ZMO0187 Phospho-2-dehydro-3-deoxyheptonate aldolase, Zymomonas mobilis

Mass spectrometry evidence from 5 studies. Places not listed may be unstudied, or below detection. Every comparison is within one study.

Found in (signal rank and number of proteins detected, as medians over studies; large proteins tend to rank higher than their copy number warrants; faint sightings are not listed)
cultured cells [no. 100 of 1500 (5 studies, 90 to 110)]

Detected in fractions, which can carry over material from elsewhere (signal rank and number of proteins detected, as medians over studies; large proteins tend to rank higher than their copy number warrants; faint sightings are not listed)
cultured cells, culture medium [no. 190 of 1200 (1 study)]

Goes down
sucrose-adapted growth vs glucose growth [extracellular fraction (culture supernatant) of Zymomonas mobilis ZM4 expressing Caulobacter crescentus glycosyl hydrolase GH3]: 2-fold (n=3)